# PPIL3 (Peptidyl-prolyl cis-trans isomerase), Equus caballus

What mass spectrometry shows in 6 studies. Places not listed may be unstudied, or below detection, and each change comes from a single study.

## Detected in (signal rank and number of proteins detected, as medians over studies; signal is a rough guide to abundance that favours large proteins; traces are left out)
• right ventricle; #1400 of 4600 (1 study)
• articular cartilage; #1200 of 3000 (1 study)
• myofibroblasts; #1500 of 3200 (1 study)
• left atrium; #1500 of 3100 (3 studies, 1500 to 1700)
• right atrium; #1800 of 3900 (2 studies, 1700 to 1800)
• left ventricle; #1700 of 3600 (2 studies, 1600 to 1800)
• superficial digital flexor tendon; #2000 of 4600 (1 study)
• deep digital flexor tendon; #2000 of 3900 (1 study)
• common digital extensor tendon; #2300 of 3800 (1 study)